Plasmodium falciparum PKG (cGMP-dependent protein kinase)

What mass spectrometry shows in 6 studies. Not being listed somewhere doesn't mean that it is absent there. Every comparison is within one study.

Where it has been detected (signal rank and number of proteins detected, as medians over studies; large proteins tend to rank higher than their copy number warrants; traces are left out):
* asexual blood stage (Plasmodium falciparum with Homo sapiens) [#1100 of 5900 (1 study)]
* ookinetes [#560 of 1400 (1 study)]
* stage V gametocytes [#940 of 2300 (1 study)]
* cultured cells [#1300 of 3800 (2 studies, 1100 to 1500)]
* gametocytes [#1500 of 3300 (2 studies, 1300 to 1600)]